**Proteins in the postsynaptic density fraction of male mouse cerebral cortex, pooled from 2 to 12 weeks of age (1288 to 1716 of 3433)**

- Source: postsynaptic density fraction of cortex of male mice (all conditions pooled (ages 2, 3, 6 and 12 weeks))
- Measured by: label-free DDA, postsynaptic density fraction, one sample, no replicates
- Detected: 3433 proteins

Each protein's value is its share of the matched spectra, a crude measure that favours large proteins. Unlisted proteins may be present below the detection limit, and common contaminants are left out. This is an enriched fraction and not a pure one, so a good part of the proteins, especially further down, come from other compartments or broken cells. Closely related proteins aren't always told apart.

- 165932270 splicing factor 3A subunit 1 | 0.016%
- 157951733 germ cell-specific gene 1-like protein precursor | 0.016%
- 41152116 leucine-rich repeat-containing protein 47 | 0.016%
- 12849902 unnamed protein product | 0.016%
- 148678987 mCG5898, isoform CRA_a, partial | 0.016%
- 18204139 Four and a half LIM domains 2 | 0.016%
- 755562317 carnitine O-palmitoyltransferase 1, liver isoform isoform X2 | 0.016%
- 755534326 SCY1-like protein 2 isoform X1 | 0.016%
- 148696314 | 0.016%
- 45597453 long-chain fatty acid transport protein 4 | 0.016%
- 124339829 heat shock 70 kDa protein 1A | 0.016%
- 229093139 serine protease HTRA1 precursor | 0.016%
- 56090652 mitochondrial coenzyme A transporter SLC25A42 | 0.016%
- 148705826 ubiquitin carboxy-terminal hydrolase L1, isoform CRA_b, partial | 0.016%
- 37674218 exocyst complex component 8 | 0.016%
- 148693600 Rho guanine nucleotide exchange factor (GEF) 12, isoform CRA_c | 0.016%
- 47894398 tropomyosin alpha-4 chain | 0.016%
- 169646306 striatin-interacting protein 1 | 0.016%
- 134053905 26S proteasome non-ATPase regulatory subunit 11 | 0.016%
- 111600355 Rgs7bp protein | 0.016%
- 568992684 probable Xaa-Pro aminopeptidase 3 isoform X1 | 0.016%
- 21312654 actin-related protein 2/3 complex subunit 5-like protein | 0.016%
- 148695348 thioredoxin domain containing 14, isoform CRA_b | 0.016%
- 31981830 cytochrome c oxidase subunit 7A2, mitochondrial precursor | 0.016%
- 7106349 ly-6/neurotoxin-like protein 1 precursor | 0.016%
- 119637823 heterogeneous nuclear ribonucleoprotein H3 | 0.016%
- 12846963 unnamed protein product | 0.016%
- 21703854 dehydrogenase/reductase SDR family member 7B isoform 2 | 0.016%
- 14700006 ephexin | 0.016%
- 148697963 alkaline phosphatase 2, liver, partial | 0.016%
- 126522466 6430704M03Rik protein, partial | 0.016%
- 568939542 coiled-coil domain-containing protein 136 isoform X1 | 0.016%
- 116875856 Abelson tyrosine-protein kinase 2 isoform b | 0.016%
- 54020676 eukaryotic translation initiation factor 2A | 0.016%
- 19354292 Arginyl-tRNA synthetase 2, mitochondrial | 0.016%
- 291463307 protein shisa-9 isoform 1 precursor | 0.016%
- 21746161 tubulin beta-2B chain | 0.016%
- 74225144 unnamed protein product | 0.016%
- 568949815 serine/threonine-protein kinase PAK 1 isoform X1 | 0.016%
- 21644587 DCC-interacting protein 13-beta | 0.016%
- 568984368 28S ribosomal protein S27, mitochondrial isoform X1 | 0.016%
- 568997544 roundabout homolog 2 isoform X1 | 0.015%
- 27502351 zinc finger C2HC domain-containing protein 1A | 0.015%
- 148672533 polymerase (DNA-directed), delta interacting protein 3, isoform CRA_a | 0.015%
- 26335191 unnamed protein product | 0.015%
- 13543801 Fumarate hydratase 1 | 0.015%
- 258613892 structural maintenance of chromosomes protein 1A | 0.015%
- 37360128 mKIAA0868 protein | 0.015%
- 13195630 coiled-coil domain-containing protein 127 isoform 1 | 0.015%
- 6671664 calnexin precursor | 0.015%
- 148682288 mCG115438, isoform CRA_a | 0.015%
- 165932389 nuclear pore complex protein Nup155 | 0.015%
- 140969946 NADH dehydrogenase [ubiquinone] flavoprotein 3, mitochondrial isoform 2 | 0.015%
- 148693644 mCG10725, isoform CRA_b, partial | 0.015%
- 12698457 fatty aldehyde dehydrogenase variant form | 0.015%
- 54261730 receptor expression-enhancing protein 2 isoform 1 | 0.015%
- 134032032 upstream-binding protein 1 isoform a | 0.015%
- 9256519 60S acidic ribosomal protein P1 | 0.015%
- 6755763 THO complex subunit 4 | 0.015%
- 6679543 pleiotrophin precursor | 0.015%
- 284172357 methionine--tRNA ligase, cytoplasmic isoform 1 | 0.015%
- 27923929 hippocalcin-like protein 4 | 0.015%
- 40254160 ras-related protein Rap-2a precursor | 0.015%
- 37359850 mKIAA0225 protein | 0.015%
- 12843957 unnamed protein product | 0.015%
- 12832963 unnamed protein product | 0.015%
- 34328242 synaptotagmin-11 | 0.015%
- 568954791 teneurin-3 isoform X1 | 0.015%
- 110347562 cadherin-6 preproprotein | 0.015%
- 74222644 unnamed protein product | 0.015%
- 1016275 retinoblastoma-binding protein mRbAp48 | 0.015%
- 10946940 ras-related protein Rab-2A | 0.015%
- 148691485 mCG18249, isoform CRA_c | 0.015%
- 226874867 lethal(2) giant larvae protein homolog 1 isoform 1 | 0.015%
- 27261824 synaptic vesicle glycoprotein 2B | 0.015%
- 148710076 internexin neuronal intermediate filament protein, alpha | 0.015%
- 6680345 isocitrate dehydrogenase | 0.015%
- 198643 ribosomal protein L19 | 0.015%
- 29789289 enoyl-CoA hydratase, mitochondrial precursor | 0.015%
- 118026923 MAGUK p55 subfamily member 3 | 0.015%
- 1039778399 pleckstrin homology domain-containing family A member 7 isoform X2 | 0.015%
- 21312752 ribosome-recycling factor, mitochondrial precursor | 0.015%
- 568981546 engulfment and cell motility protein 1 isoform X1 | 0.015%
- 124053457 multiple PDZ domain protein isoform 2 | 0.015%
- 33563282 proteasome subunit alpha type-1 | 0.015%
- 148679073 mCG14322, isoform CRA_b, partial | 0.015%
- 116089318 disheveled-associated activator of morphogenesis 2 | 0.015%
- 148686456 DEAH (Asp-Glu-Ala-His) box polypeptide 29, isoform CRA_b, partial | 0.015%
- 568936908 nitric oxide synthase, brain isoform X1 | 0.015%
- 219842353 protein argonaute-2 | 0.015%
- 58037287 APC membrane recruitment protein 2 isoform 1 | 0.015%
- 124487425 CAP-Gly domain-containing linker protein 3 | 0.015%
- 255958286 succinyl-CoA ligase | 0.015%
- 19070182 myb-binding protein 1a | 0.015%
- 16418475 oligophrenin-1 isoform a | 0.015%
- 110625669 regulator of G-protein signaling 20 isoform 2 | 0.015%
- 59858539 XK-related protein 4 | 0.015%
- 268370040 neural Wiskott-Aldrich syndrome protein isoform 1 | 0.015%
- 149408132 serine/threonine-protein kinase NLK | 0.015%
- 755507761 epidermal growth factor receptor substrate 15 isoform X1 | 0.015%
- 755547772 dematin isoform X3 | 0.015%
- 15617197 V-type proton ATPase subunit G 1 | 0.015%
- 163644296 PH and SEC7 domain-containing protein 3 isoform 3 | 0.015%
- 6680309 10 kDa heat shock protein, mitochondrial | 0.015%
- 568965077 ensconsin isoform X1 | 0.014%
- 568947203 aggrecan core protein isoform X1 | 0.014%
- 124249341 protein phosphatase 1 regulatory subunit 12C | 0.014%
- 6680502 integral membrane protein 2B | 0.014%
- 7305619 ubiquitin carboxyl-terminal hydrolase 5 isoform 1 | 0.014%
- 240120077 regulator of G-protein signaling 17 isoform 1 | 0.014%
- 568941827 glutamate receptor-interacting protein 2 isoform X2 | 0.014%
- 30794474 28S ribosomal protein S7, mitochondrial precursor | 0.014%
- 148691088 kinesin family member 5B | 0.014%
- 9055242 dnaJ homolog subfamily B member 1 isoform 1 | 0.014%
- 148670273 expressed sequence AI314180, isoform CRA_a, partial | 0.014%
- 38683822 active breakpoint cluster region-related protein isoform 3 | 0.014%
- 6755288 ras-specific guanine nucleotide-releasing factor 1 isoform 1 | 0.014%
- 13385044 60S ribosomal protein L35 | 0.014%
- 15079335 Small nuclear ribonucleoprotein D3 | 0.014%
- 114687888 cadherin-11 preproprotein | 0.014%
- 254028203 GPI inositol-deacylase | 0.014%
- 114842377 spermatid perinuclear RNA-binding protein | 0.014%
- 9790109 protein arginine N-methyltransferase 1 isoform 1 | 0.014%
- 116875854 cyclin-dependent kinase 5 activator 2 | 0.014%
- 13385800 transcription elongation factor B polypeptide 2 | 0.014%
- 254939654 putative ATP-dependent RNA helicase DHX57 isoform 1 | 0.014%
- 262072980 uncharacterized protein C19orf48 homolog | 0.014%
- 6678930 ras-related protein M-Ras precursor | 0.014%
- 755499566 interferon-inducible double-stranded RNA-dependent protein kinase activator A isoform X1 | 0.014%
- 568994816 syntaxin-binding protein 5-like isoform X1 | 0.014%
- 27754140 vacuolar protein sorting-associated protein VTA1 homolog | 0.014%
- 148706281 solute carrier family 25 (mitochondrial carrier | 0.014%
- 568972933 clathrin interactor 1 isoform X1 | 0.014%
- 194328708 oxidation resistance protein 1 isoform E | 0.014%
- 568991060 acid-sensing ion channel 1 isoform X2 | 0.014%
- 19424352 39S ribosomal protein L16, mitochondrial precursor | 0.014%
- 12849405 unnamed protein product | 0.014%
- 148664568 microtubule-associated protein, RP/EB family, member 2, isoform CRA_b, partial | 0.014%
- 24638341 Vesicle-associated membrane protein-associated protein B | 0.014%
- 119508431 protein rogdi homolog | 0.014%
- 26000252 1-acylglycerolphosphate acyltransferase-epsilon | 0.014%
- 568949263 nuclear mitotic apparatus protein 1 isoform X1 | 0.014%
- 568926032 ciliary neurotrophic factor receptor subunit alpha isoform X1 | 0.014%
- 224967126 granulins precursor | 0.014%
- 568944846 epsin-1 isoform X1 | 0.014%
- 22122457 mitochondrial Rho GTPase 2 | 0.014%
- 15215175 Vacuolar protein sorting 45 (yeast) | 0.014%
- 124517709 glutamate decarboxylase 2 | 0.014%
- 148671648 methylenetetrahydrofolate dehydrogenase (NADP+ dependent) 1-like, isoform CRA_a, partial | 0.014%
- 238776842 inactive dipeptidyl peptidase 10 | 0.014%
- 19527174 splicing factor 3B subunit 3 | 0.014%
- 205360836 ankyrin repeat and BTB/POZ domain-containing protein BTBD11 isoform 1 | 0.014%
- 74151095 unnamed protein product | 0.014%
- 269784644 DBIRD complex subunit ZNF326 | 0.014%
- 38016190 leucine-rich repeat-containing protein 4B precursor | 0.014%
- 251823980 pyruvate carboxylase, mitochondrial isoform 1 | 0.014%
- 148706782 mCG5013, isoform CRA_b, partial | 0.014%
- 47271350 guanine nucleotide-binding protein G(olf) subunit alpha isoform 1 | 0.014%
- 210147426 target of Myb protein 1 isoform 2 | 0.014%
- 148710031 nucleolar and coiled-body phosphoprotein 1, isoform CRA_a | 0.014%
- 6679641 emerin | 0.014%
- 66570879 Ndufb4 protein, partial | 0.014%
- 114150032 Phosphatidate cytidylyltransferase, mitochondrial | 0.014%
- 160333077 tumor suppressor p53-binding protein 1 isoform a | 0.014%
- 110625952 centriole, cilia and spindle-associated protein | 0.014%
- 31560819 potassium voltage-gated channel subfamily B member 1 | 0.013%
- 28972546 mKIAA0962 protein | 0.013%
- 148679008 nuclear factor I/X, isoform CRA_b | 0.013%
- 569007878 cartilage acidic protein 1 isoform X1 | 0.013%
- 148692564 serine hydroxymethyl transferase 2 (mitochondrial), isoform CRA_b, partial | 0.013%
- 227116273 dynactin subunit 3 isoform A | 0.013%
- 6755971 protein lin-7 homolog B | 0.013%
- 60502437 Protein disulfide isomerase associated 6 | 0.013%
- 27370502 serine/threonine-protein phosphatase 2A 55 kDa regulatory subunit B gamma isoform | 0.013%
- 215983062 EH domain-containing protein 3 | 0.013%
- 26339314 unnamed protein product | 0.013%
- 26347765 unnamed protein product | 0.013%
- 568940125 chromodomain-helicase-DNA-binding protein 4 isoform X1 | 0.013%
- 13436047 Raly protein | 0.013%
- 160333312 serine/threonine-protein kinase SIK3 | 0.013%
- 148698260 expressed sequence C77080, isoform CRA_a, partial | 0.013%
- 568995527 probable palmitoyltransferase ZDHHC8 isoform X1 | 0.013%
- 251757447 RNA-binding protein 8A | 0.013%
- 74213037 unnamed protein product | 0.013%
- 755560365 CUGBP Elav-like family member 4 isoform X1 | 0.013%
- 7657413 teneurin-1 | 0.013%
- 37360338 mKIAA1352 protein | 0.013%
- 148682872 FK506 binding protein 12-rapamycin associated protein 1, isoform CRA_a, partial | 0.013%
- 1039736493 nucleolar transcription factor 1 isoform X1 | 0.013%
- 74315975 26S proteasome non-ATPase regulatory subunit 1 | 0.013%
- 26986555 myosin light chain 6B | 0.013%
- 194018455 double-stranded RNA-binding protein Staufen homolog 2 isoform 3 | 0.013%
- 124007123 Serine/threonine-protein kinase BRSK2 | 0.013%
- 755560477 dystrobrevin alpha isoform X1 | 0.013%
- 50510447 mKIAA0302 protein | 0.013%
- 10181184 ATP synthase subunit f, mitochondrial | 0.013%
- 28958152 Cpm protein, partial | 0.013%
- 568988974 SLIT and NTRK-like protein 5 isoform X1 | 0.013%
- 568951714 synaptotagmin-like protein 2 isoform X1 | 0.013%
- 254588110 histone H1.3 | 0.013%
- 568971082 acetyl-CoA carboxylase 1 isoform X2 | 0.013%
- 290463411 E3 ubiquitin-protein ligase TTC3 | 0.013%
- 46049022 26S proteasome non-ATPase regulatory subunit 6 | 0.013%
- 146134422 regulator of G-protein signaling 9 isoform 1 | 0.013%
- 148679826 RIKEN cDNA 2310022B05 | 0.013%
- 418203916 tropomyosin alpha-3 chain isoform Tpm3.5cy | 0.013%
- 11967949 guanine nucleotide-binding protein G(I)/G(S)/G(O) subunit gamma-13 precursor | 0.013%
- 14715019 Syntaxin 12 | 0.013%
- 755554970 cell adhesion molecule 2 isoform X1 | 0.013%
- 38371755 N(G),N(G)-dimethylarginine dimethylaminohydrolase 1 | 0.013%
- 26336098 unnamed protein product | 0.013%
- 148697796 pyruvate dehydrogenase kinase, isoenzyme 3, isoform CRA_a, partial | 0.013%
- 126090620 dapper homolog 3 | 0.013%
- 19263839 Eukaryotic translation initiation factor 3, subunit C | 0.013%
- 31560541 synaptogyrin-3 | 0.013%
- 68533246 thyroid hormone receptor-associated protein 3 | 0.013%
- 148674494 nuclear receptor coactivator 5 | 0.013%
- 31980729 rasGAP-activating-like protein 1 isoform 1 | 0.013%
- 148697415 RIKEN cDNA C920006C10, isoform CRA_a, partial | 0.013%
- 187956289 Ankib1 protein | 0.012%
- 28972213 mKIAA0416 protein | 0.012%
- 27369487 LIM domain-containing protein 2 | 0.012%
- 6681209 DNA (cytosine-5)-methyltransferase 3A isoform 1 | 0.012%
- 50510353 mKIAA0084 protein | 0.012%
- 148704781 proteasome (prosome, macropain) subunit, alpha type 6, isoform CRA_b, partial | 0.012%
- 13385672 solute carrier family 25 member 46 | 0.012%
- 295789074 neuronal membrane glycoprotein M6-b isoform 3 | 0.012%
- 25141235 ATP-dependent RNA helicase DDX3Y | 0.012%
- 13591862 protein SET isoform 1 | 0.012%
- 6753490 COP9 signalosome complex subunit 4 | 0.012%
- 568924220 ubiquitin-associated protein 2-like isoform X1 | 0.012%
- 148686560 neurolysin (metallopeptidase M3 family), partial | 0.012%
- 120407050 nucleolar protein 58 | 0.012%
- 254675339 peripherin isoform 3 | 0.012%
- 33563294 phosphatidylinositol 5-phosphate 4-kinase type-2 beta | 0.012%
- 568946340 alpha-actinin-4 isoform X3 | 0.012%
- 19527224 casein kinase I isoform gamma-2 isoform 1 | 0.012%
- 157909807 contactin-4 isoform 1 precursor | 0.012%
- 1039737956 39S ribosomal protein L45, mitochondrial isoform X1 | 0.012%
- 148681991 cDNA sequence BC020002, isoform CRA_b, partial | 0.012%
- 755509215 agrin isoform X6 | 0.012%
- 1205976 p162 protein | 0.012%
- 1039774025 caldesmon isoform X5 | 0.012%
- 109659843 guanylate cyclase soluble subunit alpha-2 | 0.012%
- 22165347 eukaryotic translation initiation factor 1 | 0.012%
- 568997402 protein SON isoform X1 | 0.012%
- 86991442 protein lin-7 homolog A isoform 1 | 0.012%
- 568923259 synaptotagmin-6 isoform X1 | 0.012%
- 568908175 kinesin-like protein KIF1A isoform X1 | 0.012%
- 568980339 WD repeat-containing protein 20 isoform X1 | 0.012%
- 1174546 Synaptotagmin-2 | 0.012%
- 46092406 mKIAA1828 protein | 0.012%
- 1039759084 glutamate decarboxylase 1 isoform X1 | 0.012%
- 110625998 dnaJ homolog subfamily B member 11 precursor | 0.012%
- 12963643 39S ribosomal protein L46, mitochondrial | 0.012%
- 148698161 regulator of chromosome condensation 1, isoform CRA_c | 0.012%
- 124430535 39S ribosomal protein L38, mitochondrial precursor | 0.012%
- 215490074 histone deacetylase complex subunit SAP18 | 0.012%
- 765365466 apoptosis inhibitor 5 isoform 1 | 0.012%
- 74211870 unnamed protein product | 0.012%
- 21704220 charged multivesicular body protein 1a | 0.012%
- 31543701 leucine-rich repeat protein SHOC-2 | 0.012%
- 959994610 aquaporin-4 isoform M1x | 0.012%
- 7305075 ras GTPase-activating protein-binding protein 1 | 0.012%
- 755507811 ELAV-like protein 2 isoform X1 | 0.012%
- 568968426 overexpressed in colon carcinoma 1 protein homolog isoform X3 | 0.012%
- 37360362 mKIAA1398 protein | 0.012%
- 27372710 histone protein Hist3h2bb | 0.012%
- 75992920 long-chain-fatty-acid--CoA ligase 3 isoform a | 0.012%
- 26006269 mKIAA1329 protein | 0.012%
- 117938277 contactin-3 precursor | 0.012%
- 124487029 protocadherin-9 isoform a precursor | 0.012%
- 6753086 DNA-(apurinic or apyrimidinic site) lyase | 0.012%
- 148678407 transient receptor potential cation channel, subfamily V, member 2, isoform CRA_a, partial | 0.012%
- 6754994 poly(rC)-binding protein 1 | 0.012%
- 148691314 ATP-binding cassette, sub-family F (GCN20), member 1, isoform CRA_a | 0.012%
- 148698431 mCG1040588, isoform CRA_b | 0.012%
- 12852148 unnamed protein product | 0.012%
- 225637538 dystrophia myotonica WD repeat-containing protein | 0.012%
- 51701938 Sorbin and SH3 domain-containing protein 1 | 0.012%
- 17225417 syntaxin binding protein 1 | 0.012%
- 568913474 endophilin-B2 isoform X1 | 0.012%
- 157951706 hypoxia up-regulated protein 1 precursor | 0.012%
- 226442740 septin-10 isoform 1 | 0.012%
- 219276601 asparagine--tRNA ligase, cytoplasmic isoform 1 | 0.012%
- 148693635 vacuolar protein sorting 11 (yeast), isoform CRA_a | 0.012%
- 569005850 39S ribosomal protein L21, mitochondrial isoform X1 | 0.012%
- 148690434 mitochondrial ribosomal protein S34, isoform CRA_a, partial | 0.012%
- 148670762 mCG7931, isoform CRA_f, partial | 0.012%
- 148687862 mCG7941, isoform CRA_b | 0.012%
- 12844972 unnamed protein product | 0.012%
- 1039751631 mitochondrial import inner membrane translocase subunit TIM16 isoform X1 | 0.012%
- 21489933 mitogen-activated protein kinase 3 | 0.012%
- 13384660 39S ribosomal protein L2, mitochondrial isoform 1 precursor | 0.012%
- 6753912 ferritin heavy chain | 0.012%
- 569000218 ras/Rap GTPase-activating protein SynGAP isoform X6 | 0.012%
- 254826790 mitochondrial dicarboxylate carrier | 0.012%
- 226442901 la-related protein 1 | 0.012%
- 148703976 mCG3854, isoform CRA_a, partial | 0.012%
- 755520724 glutamate receptor ionotropic, NMDA 2D isoform X1 | 0.012%
- 7305107 protein C10 | 0.012%
- 34915988 basigin isoform 1 precursor | 0.012%
- 568936996 calcium/calmodulin-dependent protein kinase kinase 2 isoform X1 | 0.012%
- 110287968 FACT complex subunit SPT16 | 0.012%
- 568982546 adenylyl cyclase-associated protein 2 isoform X1 | 0.012%
- 13435506 Family with sequence similarity 98, member A | 0.012%
- 148678766 | 0.012%
- 7242201 RAS guanyl-releasing protein 1 | 0.012%
- 12836608 unnamed protein product | 0.011%
- 9790153 peroxisomal membrane protein PEX14 | 0.011%
- 568932043 E3 ubiquitin-protein ligase MIB2 isoform X1 | 0.011%
- 28972720 mKIAA1321 protein | 0.011%
- 28972067 mKIAA0099 protein | 0.011%
- 568933177 dnaJ homolog subfamily B member 6 isoform X1 | 0.011%
- 148666850 plexin A1 | 0.011%
- 37360286 mKIAA1215 protein | 0.011%
- 37537556 WAS/WASL-interacting protein family member 2 | 0.011%
- 6753434 chloride transport protein 6 | 0.011%
- 26349805 unnamed protein product | 0.011%
- 148702637 ubiquitin-conjugating enzyme E2O, partial | 0.011%
- 148701025 mCG3881, isoform CRA_b | 0.011%
- 12842244 unnamed protein product | 0.011%
- 148691633 fibroblast growth factor receptor substrate 3, partial | 0.011%
- 77404294 up-regulated during skeletal muscle growth protein 5 | 0.011%
- 148675189 RGM domain family, member A, isoform CRA_b, partial | 0.011%
- 7242181 phospholipase D3 | 0.011%
- 755497128 dynamin-1 isoform X6 | 0.011%
- 27502780 Ssrp1 protein | 0.011%
- 31560618 mitotic checkpoint protein BUB3 | 0.011%
- 11321332 type II hair keratin, partial | 0.011%
- 568954143 transforming acidic coiled-coil-containing protein 1 isoform X1 | 0.011%
- 568934520 actin filament-associated protein 1 isoform X1 | 0.011%
- 1814396 rap1/rap2 interacting protein | 0.011%
- 19526912 hsc70-interacting protein | 0.011%
- 225735645 prosaposin isoform B precursor | 0.011%
- 148672612 | 0.011%
- 574587433 cytochrome c oxidase subunit II (mitochondrion) (mitochondrion) | 0.011%
- 14290512 SEC22 vesicle trafficking protein homolog B (S. cerevisiae) | 0.011%
- 148704736 pinin, partial | 0.011%
- 83921605 mitochondrial import receptor subunit TOM40B | 0.011%
- 568993605 trafficking protein particle complex subunit 9 isoform X1 | 0.011%
- 475012 G protein beta subuit like | 0.011%
- 148682229 PDZ domain containing 11, isoform CRA_c, partial | 0.011%
- 568959723 opioid-binding protein/cell adhesion molecule isoform X7 | 0.011%
- 568906486 mitogen-activated protein kinase kinase kinase kinase 4 isoform X1 | 0.011%
- 224922832 far upstream element-binding protein 3 isoform a | 0.011%
- 37360228 mKIAA1083 protein | 0.011%
- 1039731188 60S ribosomal protein L29-like isoform X1 | 0.011%
- 226823313 dual specificity protein phosphatase 15 isoform 1 | 0.011%
- 6755296 RNA-binding motif protein, X chromosome | 0.011%
- 261862339 RNA-binding protein 3 isoform 2 | 0.011%
- 568917183 reticulon-4 receptor-like 2 isoform X1 | 0.011%
- 148679520 cDNA sequence BC060632, isoform CRA_a, partial | 0.011%
- 13384980 39S ribosomal protein L11, mitochondrial | 0.011%
- 126012517 aminoacyl tRNA synthase complex-interacting multifunctional protein 1 | 0.011%
- 148691828 cytoplasmic polyadenylation element binding protein 4, isoform CRA_a | 0.011%
- 921274049 small conductance calcium-activated potassium channel protein 2 isoform SK2-L | 0.011%
- 21961351 Epb4.1l1 protein | 0.011%
- 26354775 unnamed protein product | 0.011%
- 261878591 chondroitin sulfate proteoglycan 5 isoform a precursor | 0.011%
- 6678053 small nuclear ribonucleoprotein-associated protein B | 0.011%
- 256665243 cleavage and polyadenylation specificity factor subunit 7 isoform 1 | 0.011%
- 26337455 unnamed protein product | 0.011%
- 755536320 EH domain-binding protein 1 isoform X1 | 0.011%
- 28972872 mKIAA1916 protein | 0.011%
- 21450323 heterogeneous nuclear ribonucleoprotein U-like protein 1 isoform 1 | 0.011%
- 74206095 unnamed protein product | 0.011%
- 3834613 homer-3 | 0.011%
- 14198355 Proteasome (prosome, macropain) subunit, beta type 4 | 0.011%
- 148694189 mCG1230, isoform CRA_b | 0.011%
- 31982212 junctophilin-4 | 0.011%
- 110287975 Dolichyl-diphosphooligosaccharide--protein glycosyltransferase subunit STT3B | 0.01%
- 159032014 PERQ amino acid-rich with GYF domain-containing protein 2 isoform a | 0.01%
- 26352960 unnamed protein product | 0.01%
- 28201958 rho-related GTP-binding protein RhoF precursor | 0.01%
- 568973327 CDGSH iron-sulfur domain-containing protein 3, mitochondrial isoform X1 | 0.01%
- 568962373 long-chain-fatty-acid--CoA ligase ACSBG1 isoform X1 | 0.01%
- 568968933 ankyrin repeat and sterile alpha motif domain-containing protein 1B isoform X5 | 0.01%
- 51092283 protocadherin alpha-C2 precursor | 0.01%
- 74214304 unnamed protein product | 0.01%
- 74219068 unnamed protein product | 0.01%
- 26348781 unnamed protein product | 0.01%
- 148671945 mCG20203, isoform CRA_c | 0.01%
- 11230780 tumor susceptibility gene 101 protein | 0.01%
- 568996610 arf-GAP with coiled-coil, ANK repeat and PH domain-containing protein 2 isoform X1 | 0.01%
- 568980132 ral GTPase-activating protein subunit alpha-1 isoform X1 | 0.01%
- 148704818 Rho GTPase activating protein 5 | 0.01%
- 146260280 heterogeneous nuclear ribonucleoprotein A/B isoform 1 | 0.01%
- 30520029 caytaxin | 0.01%
- 6679120 neuronal pentraxin-1 precursor | 0.01%
- 1050551 | 0.01%
- 1374782 | 0.01%
- 112181198 cAMP-specific 3',5'-cyclic phosphodiesterase 4B isoform 1 | 0.01%
- 568935627 uncharacterized protein KIAA1671 isoform X1 | 0.01%
- 6679078 nucleoside diphosphate kinase B | 0.01%
- 568923878 nexilin isoform X3 | 0.01%
- 148664506 mitochondrial ribosomal protein S9, isoform CRA_b | 0.01%
- 26335473 unnamed protein product | 0.01%
- 29789253 39S ribosomal protein L9, mitochondrial | 0.01%
- 34147224 fibronectin type III and SPRY domain-containing protein 1 | 0.01%
- 6680596 importin subunit alpha-4 | 0.01%
- 47575840 rho GTPase-activating protein 20 | 0.01%
- 13626040 A-kinase anchor protein 12 | 0.01%
- 755502742 PEX5-related protein isoform X1 | 0.01%
- 1039736618 39S ribosomal protein L22, mitochondrial isoform X1 | 0.01%
- 148679580 mCG141545, isoform CRA_d | 0.01%
- 12859751 unnamed protein product | 0.01%
- 58037143 transmembrane protein 160 | 0.01%
- 3023934 Histone deacetylase 2 | 0.01%
- 146149191 SNW domain-containing protein 1 | 0.01%
- 13385304 NEDD4-like E3 ubiquitin-protein ligase WWP2 | 0.01%
- 1039755803 ankyrin repeat domain-containing protein 29 isoform X1 | 0.01%
- 433437 RNA/DNA-binding protein | 0.01%
- 11907574 TSC22-related inducible leucine zipper 2 | 0.01%
- 110625722 optic atrophy 3 protein homolog | 0.01%
- 148700040 ankyrin 3, epithelial, isoform CRA_e | 0.01%
- 7305305 protein NDRG2 isoform 1 | 0.01%
- 148701296 splicing factor 1, isoform CRA_c | 0.01%
- 6678359 transketolase | 0.01%
- 25188204 polyribonucleotide nucleotidyltransferase 1, mitochondrial precursor | 0.01%
- 755556707 proline-rich transmembrane protein 1 isoform X1 | 0.01%
- 31560653 ATP-dependent 6-phosphofructokinase, liver type | 0.01%
- 1039756499 PH and SEC7 domain-containing protein 2 isoform X1 | 0.01%
- 10946902 sphingomyelin phosphodiesterase 3 | 0.01%
- 41462393 leucine-rich repeat transmembrane protein FLRT2 precursor | 0.01%
- 291219869 RNA-binding protein Nova-2 | 0.01%
- 158749640 prolactin regulatory element-binding protein isoform 1 | 0.01%
- 568915251 CUGBP Elav-like family member 1 isoform X4 | 0.01%
- 6753670 dolichol-phosphate mannosyltransferase subunit 1 isoform 1 | 0.01%